# Charged multivesicular body protein 5 (Vps60), Drosophila melanogaster [Q9VVI9]

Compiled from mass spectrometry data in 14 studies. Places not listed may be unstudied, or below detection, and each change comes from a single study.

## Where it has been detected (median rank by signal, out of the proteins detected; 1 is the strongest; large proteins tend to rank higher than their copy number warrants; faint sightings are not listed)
- S2R+ cells | no. 910 of 4200 (1 study)
- embryo | no. 620 of 1600 (1 study)
- S2 cells (Drosophila melanogaster with Cricket paralysis virus) | no. 610 of 1400 (1 study)
- larva | no. 1200 of 5100 (2 studies, 1000 to 1400)
- S2 cells | no. 640 of 1400 (1 study)
- testis | no. 1400 of 5700 (1 study)
- prepupa | no. 1600 of 6900 (1 study)
- preblastoderm embryo extract | no. 1000 of 2500 (1 study)
- head | no. 1800 of 5300 (3 studies, 1100 to 1900)
- whole body | no. 2000 of 4900 (2 studies, 1700 to 2300)
- midgut | no. 1500 of 2400 (1 study)

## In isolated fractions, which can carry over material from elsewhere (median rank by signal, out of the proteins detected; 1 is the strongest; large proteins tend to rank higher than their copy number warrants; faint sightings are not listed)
- L2-4 cells, cytoplasm | no. 580 of 3300 (1 study)
- L2-4 cells, membranes | no. 760 of 3900 (1 study)

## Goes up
- indirect flight muscles of adult Drosophila melanogaster | salm knockdown vs wild type | 3.6x (n=2)

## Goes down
- Drosophila S2R+ cells | Fl(2)d knockdown vs lacZ control knockdown | 1.5x (n=4)

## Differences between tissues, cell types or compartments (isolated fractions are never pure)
- Drosophila melanogaster | jump muscle vs flight muscle | 2.7x higher (n=2)